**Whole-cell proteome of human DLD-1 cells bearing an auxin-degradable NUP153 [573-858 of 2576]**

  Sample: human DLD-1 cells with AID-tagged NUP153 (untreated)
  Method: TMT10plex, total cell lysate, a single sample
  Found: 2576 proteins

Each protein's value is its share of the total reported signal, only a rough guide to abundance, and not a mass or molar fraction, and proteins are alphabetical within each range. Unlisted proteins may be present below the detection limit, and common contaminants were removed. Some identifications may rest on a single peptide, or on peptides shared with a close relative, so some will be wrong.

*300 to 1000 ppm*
gene name	protein name
AP2M1	AP-2 complex subunit mu
BOP1	Ribosome biogenesis protein BOP1
CLTA	Clathrin light chain A
DDX18	ATP-dependent RNA helicase DDX18
DIAPH1	Protein diaphanous homolog 1
DKC1	H/ACA ribonucleoprotein complex subunit DKC1
DYNC1I2	Cytoplasmic dynein 1 intermediate chain 2
EIF3D	Eukaryotic translation initiation factor 3 subunit D
ELOC	Elongin-C
EVPL	Envoplakin
FEN1	Flap endonuclease 1
G3BP1	Ras GTPase-activating protein-binding protein 1
GNB1	Guanine nucleotide-binding protein G(I)/G(S)/G(T) subunit beta-1
HEXB	Beta-hexosaminidase subunit beta
INF2	Inverted formin-2
KPNA2	Importin subunit alpha-1
LARS1	Leucine--tRNA ligase, cytoplasmic
MTREX	Exosome RNA helicase MTR4
NDUFS1	NADH-ubiquinone oxidoreductase 75 kDa subunit, mitochondrial
NUP50	Nuclear pore complex protein Nup50
PACSIN2	Protein kinase C and casein kinase substrate in neurons protein 2
PSMB6	Proteasome subunit beta type-6
PSMD4	26S proteasome non-ATPase regulatory subunit 4
RAD50	DNA repair protein RAD50
RPS24	Small ribosomal subunit protein eS24
SARNP	SAP domain-containing ribonucleoprotein
SON	Protein SON
SRP72	Signal recognition particle subunit SRP72
U2SURP	U2 snRNP-associated SURP motif-containing protein

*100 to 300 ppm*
gene	name
ABCF1	ATP-binding cassette sub-family F member 1
ACOX1	Peroxisomal acyl-coenzyme A oxidase 1
ACTG1	Actin, cytoplasmic 2
ACTL6A	Actin-like protein 6A
ADD1	Alpha-adducin
ADD3	Gamma-adducin
ADNP	Activity-dependent neuroprotector homeobox protein
AIMP2	Aminoacyl tRNA synthase complex-interacting multifunctional protein 2
ANP32E	Acidic leucine-rich nuclear phosphoprotein 32 family member E
AP2A1	AP-2 complex subunit alpha-1
AP2A2	AP-2 complex subunit alpha-2
ARID1A	AT-rich interactive domain-containing protein 1A
ARPC4	Actin-related protein 2/3 complex subunit 4
ARPC5	Actin-related protein 2/3 complex subunit 5
ARPC5L	Actin-related protein 2/3 complex subunit 5-like protein
ATP6V1B2	V-type proton ATPase subunit B, brain isoform
ATXN2L	Ataxin-2-like protein
BAG2	BAG family molecular chaperone regulator 2
BAG6	Large proline-rich protein BAG6
BLVRB	Flavin reductase (NADPH)
CBX1	Chromobox protein homolog 1
CCAR1	Cell division cycle and apoptosis regulator protein 1
CD2AP	CD2-associated protein
CD59	CD59 glycoprotein
CDK1	Cyclin-dependent kinase 1
CEBPZ	CCAAT/enhancer-binding protein zeta
CHCHD3	MICOS complex subunit MIC19
CHD4	Chromodomain-helicase-DNA-binding protein 4
CHERP	Calcium homeostasis endoplasmic reticulum protein
CKAP5	Cytoskeleton-associated protein 5
CLIC4	Chloride intracellular channel protein 4
CLIP1	CAP-Gly domain-containing linker protein 1
CLPX	ATP-dependent clpX-like chaperone, mitochondrial
CLTB	Clathrin light chain B
CNN3	Calponin-3
CNP	2',3'-cyclic-nucleotide 3'-phosphodiesterase
COLGALT1	Procollagen galactosyltransferase 1
COPG1	Coatomer subunit gamma-1
CORO1B	Coronin-1B
CRAT	Carnitine O-acetyltransferase
CSNK2A1	Casein kinase II subunit alpha
CSNK2B	Casein kinase II subunit beta
CSRP1	Cysteine and glycine-rich protein 1
CSTF3	Cleavage stimulation factor subunit 3
CTNNBL1	Beta-catenin-like protein 1
CUL3	Cullin-3
CYB5R3	NADH-cytochrome b5 reductase 3
DBNL	Drebrin-like protein
DCTN1	Dynactin subunit 1
DCTN2	Dynactin subunit 2
DDX27	Probable ATP-dependent RNA helicase DDX27
DDX42	ATP-dependent RNA helicase DDX42
DDX6	Probable ATP-dependent RNA helicase DDX6
DECR1	2,4-dienoyl-CoA reductase [(3E)-enoyl-CoA-producing], mitochondrial
DHCR7	7-dehydrocholesterol reductase
DIS3	Exosome complex exonuclease RRP44
DLAT	Dihydrolipoyllysine-residue acetyltransferase component of pyruvate dehydrogenase complex, mitochondrial
DNAJA2	DnaJ homolog subfamily A member 2
DNAJB1	DnaJ homolog subfamily B member 1
DNAJB11	DnaJ homolog subfamily B member 11
DNAJC2	DnaJ homolog subfamily C member 2
DNAJC8	DnaJ homolog subfamily C member 8
DNM1L	Dynamin-1-like protein
DRG1	Developmentally-regulated GTP-binding protein 1
DYNC1LI1	Cytoplasmic dynein 1 light intermediate chain 1
DYNC1LI2	Cytoplasmic dynein 1 light intermediate chain 2
EBNA1BP2	Probable rRNA-processing protein EBP2
EIF3F	Eukaryotic translation initiation factor 3 subunit F
EIF3G	Eukaryotic translation initiation factor 3 subunit G
EIF3H	Eukaryotic translation initiation factor 3 subunit H
EIF5A	Eukaryotic translation initiation factor 5A-1
ELAC2	Zinc phosphodiesterase ELAC protein 2
ELOB	Elongin-B
ERLIN2	Erlin-2
ETF1	Eukaryotic peptide chain release factor subunit 1
F11R	Junctional adhesion molecule A
FAM83H	Protein FAM83H
FARSA	Phenylalanine--tRNA ligase alpha subunit
FLII	Protein flightless-1 homolog
FSCN1	Fascin
FTSJ3	pre-rRNA 2'-O-ribose RNA methyltransferase FTSJ3
FXR1	RNA-binding protein FXR1
G3BP2	Ras GTPase-activating protein-binding protein 2
GEMIN5	Gem-associated protein 5
GGH	Gamma-glutamyl hydrolase
GNB2	Guanine nucleotide-binding protein G(I)/G(S)/G(T) subunit beta-2
GRWD1	Glutamate-rich WD repeat-containing protein 1
GSPT1	Eukaryotic peptide chain release factor GTP-binding subunit ERF3A
GTF2F2	General transcription factor IIF subunit 2
H1-2	Histone H1.2
HARS1	Histidine--tRNA ligase, cytoplasmic
HCFC1	Host cell factor 1
HDAC1	Histone deacetylase 1
HEATR1	HEAT repeat-containing protein 1
HNRNPH2	Heterogeneous nuclear ribonucleoprotein H2
HNRNPR	Heterogeneous nuclear ribonucleoprotein R
HNRNPUL1	Heterogeneous nuclear ribonucleoprotein U-like protein 1
HP1BP3	Heterochromatin protein 1-binding protein 3
HSDL2	Hydroxysteroid dehydrogenase-like protein 2
HTATSF1	17S U2 SnRNP complex component HTATSF1
IGF2BP2	Insulin-like growth factor 2 mRNA-binding protein 2
IGF2BP3	Insulin-like growth factor 2 mRNA-binding protein 3
IGF2R	Cation-independent mannose-6-phosphate receptor
ILK	Scaffold protein ILK
ILKAP	Integrin-linked kinase-associated serine/threonine phosphatase 2C
IPO4	Importin-4
ITGAV	Integrin alpha-V
ITPR3	Inositol 1,4,5-trisphosphate-gated calcium channel ITPR3
JPT2	Jupiter microtubule associated homolog 2
KDM1A	Lysine-specific histone demethylase 1A
KHDRBS1	KH domain-containing, RNA-binding, signal transduction-associated protein 1
KLC1	Kinesin light chain 1
LAD1	Ladinin-1
LBR	Delta(14)-sterol reductase LBR
LGALS8	Galectin-8
LLGL2	LLGL scribble cell polarity complex component 2
LRRC47	Leucine-rich repeat-containing protein 47
LRRFIP1	Leucine-rich repeat flightless-interacting protein 1
LSR	Lipolysis-stimulated lipoprotein receptor
LUC7L2	Putative RNA-binding protein Luc7-like 2
MCCC2	Methylcrotonoyl-CoA carboxylase beta chain, mitochondrial
ME2	NAD-dependent malic enzyme, mitochondrial
METAP1	Methionine aminopeptidase 1
METAP2	Methionine aminopeptidase 2
MOGS	Mannosyl-oligosaccharide glucosidase
MOV10	Helicase MOV-10
MRTO4	mRNA turnover protein 4 homolog
MTHFD1L	Monofunctional C1-tetrahydrofolate synthase, mitochondrial
MTHFD2	Bifunctional methylenetetrahydrofolate dehydrogenase/cyclohydrolase, mitochondrial
MVP	Major vault protein
MYBBP1A	Myb-binding protein 1A
MYH14	Myosin-14
MYO1D	Unconventional myosin-Id
NAT10	RNA cytidine acetyltransferase
NCAPD2	Condensin complex subunit 1
NCBP1	Nuclear cap-binding protein subunit 1
NCKAP1	Nck-associated protein 1
NDUFV1	NADH dehydrogenase [ubiquinone] flavoprotein 1, mitochondrial
NIBAN2	Protein Niban 2
NME1	Nucleoside diphosphate kinase A
NOP2	28S rRNA (cytosine(4447)-C(5))-methyltransferase
NOP58	Nucleolar protein 58
NSFL1C	NSFL1 cofactor p47
NUCKS1	Nuclear ubiquitous casein and cyclin-dependent kinase substrate 1
NUP155	Nuclear pore complex protein Nup155
NUP210	Nuclear pore membrane glycoprotein 210
NUP214	Nuclear pore complex protein Nup214
OGDH	2-oxoglutarate dehydrogenase complex component E1
P4HA1	Prolyl 4-hydroxylase subunit alpha-1
PABPC1	Polyadenylate-binding protein 1
PABPN1	Polyadenylate-binding protein 2
PAFAH1B1	Platelet-activating factor acetylhydrolase IB subunit beta
PAK2	Serine/threonine-protein kinase PAK 2
PAPSS2	Bifunctional 3'-phosphoadenosine 5'-phosphosulfate synthase 2
PARP14	Protein mono-ADP-ribosyltransferase PARP14
PDCD11	Protein RRP5 homolog
PDHB	Pyruvate dehydrogenase E1 component subunit beta, mitochondrial
PDS5A	Sister chromatid cohesion protein PDS5 homolog A
PES1	Pescadillo homolog
PFDN2	Prefoldin subunit 2
PGAM5	Serine/threonine-protein phosphatase PGAM5, mitochondrial
PLOD3	Multifunctional procollagen lysine hydroxylase and glycosyltransferase LH3
PLS1	Plastin-1
PNN	Pinin
POLR1A	DNA-directed RNA polymerase I subunit RPA1
POLR2A	DNA-directed RNA polymerase II subunit RPB1
POLR2B	DNA-directed RNA polymerase II subunit RPB2
PPIL1	Peptidyl-prolyl cis-trans isomerase-like 1
PPM1G	Protein phosphatase 1G
PPP1CB	Serine/threonine-protein phosphatase PP1-beta catalytic subunit
PPP1R12A	Protein phosphatase 1 regulatory subunit 12A
PPP2R2A	Serine/threonine-protein phosphatase 2A 55 kDa regulatory subunit B alpha isoform
PRKAR2A	cAMP-dependent protein kinase type II-alpha regulatory subunit
PRPF4	U4/U6 small nuclear ribonucleoprotein Prp4
PRPS2	Ribose-phosphate pyrophosphokinase 2
PSIP1	PC4 and SFRS1-interacting protein
PSMD14	26S proteasome non-ATPase regulatory subunit 14
PXN	Paxillin
RAB2A	Ras-related protein Rab-2A
RAE1	mRNA export factor RAE1
RBBP7	Histone-binding protein RBBP7
RBM17	Splicing factor 45
RBM3	RNA-binding protein 3
RBM39	RNA-binding protein 39
RCC1	Regulator of chromosome condensation
RDX	Radixin
RECQL	ATP-dependent DNA helicase Q1
RFC4	Replication factor C subunit 4
RHOA	Transforming protein RhoA
RPAP3	RNA polymerase II-associated protein 3
RRP12	RRP12-like protein
RRP1B	Ribosomal RNA processing protein 1 homolog B
RRP9	U3 small nucleolar RNA-interacting protein 2
RTF1	RNA polymerase-associated protein RTF1 homolog
SAFB	Scaffold attachment factor B1
SAP18	Histone deacetylase complex subunit SAP18
SEC16A	Protein transport protein Sec16A
SEC23B	Protein transport protein Sec23B
SEC24C	Protein transport protein Sec24C
SEC61B	Protein transport protein Sec61 subunit beta
SEC62	Translocation protein SEC62
SEPTIN11	Septin-11
SERBP1	SERPINE1 mRNA-binding protein 1
SF3A3	Splicing factor 3A subunit 3
SF3B6	Splicing factor 3B subunit 6
SHMT1	Serine hydroxymethyltransferase, cytosolic
SHTN1	Shootin-1
SKP1	S-phase kinase-associated protein 1
SLC25A13	Electrogenic aspartate/glutamate antiporter SLC25A13, mitochondrial
SLC25A6	ADP/ATP translocase 3
SLC35B2	Adenosine 3'-phospho 5'-phosphosulfate transporter 1
SMU1	WD40 repeat-containing protein SMU1
SNRNP40	U5 small nuclear ribonucleoprotein 40 kDa protein
SNRNP70	U1 small nuclear ribonucleoprotein 70 kDa
SNW1	SNW domain-containing protein 1
SNX3	Sorting nexin-3
SQSTM1	Sequestosome-1
SRP14	Signal recognition particle 14 kDa protein
SRPRA	Signal recognition particle receptor subunit alpha
SRPRB	Signal recognition particle receptor subunit beta
SRSF10	Serine/arginine-rich splicing factor 10
SRSF11	Serine/arginine-rich splicing factor 11
SRSF2	Serine/arginine-rich splicing factor 2
SRSF4	Serine/arginine-rich splicing factor 4
SSR4	Translocon-associated protein subunit delta
STT3A	Dolichyl-diphosphooligosaccharide--protein glycosyltransferase subunit STT3A
STT3B	Dolichyl-diphosphooligosaccharide--protein glycosyltransferase subunit STT3B
SUPT5H	Transcription elongation factor SPT5
SUPT6H	Transcription elongation factor SPT6
TACSTD2	Tumor-associated calcium signal transducer 2
TBL3	Transducin beta-like protein 3
TCEA1	Transcription elongation factor A protein 1
TCERG1	Transcription elongation regulator 1
TECR	Very-long-chain enoyl-CoA reductase
TIMM13	Mitochondrial import inner membrane translocase subunit Tim13
TMEM43	Transmembrane protein 43
TNKS1BP1	182 kDa tankyrase-1-binding protein
TOP2B	DNA topoisomerase 2-beta
TOR1AIP1	Torsin-1A-interacting protein 1
TRA2A	Transformer-2 protein homolog alpha
TRIM25	E3 ubiquitin/ISG15 ligase TRIM25
TUBA1C	Tubulin alpha-1C chain
TUBB6	Tubulin beta-6 chain
TWF1	Twinfilin-1
UBAP2L	Ubiquitin-associated protein 2-like
UBE2I	SUMO-conjugating enzyme UBC9
UBTF	Nucleolar transcription factor 1
UTP20	Small subunit processome component 20 homolog
UTRN	Utrophin
VASP	Vasodilator-stimulated phosphoprotein
WDR12	Ribosome biogenesis protein WDR12
WDR43	WD repeat-containing protein 43
WDR5	WD repeat-containing protein 5
YBX1	Y-box-binding protein 1
ZC3HAV1	Zinc finger CCCH-type antiviral protein 1
ZFR	Zinc finger RNA-binding protein
ZNF326	DBIRD complex subunit ZNF326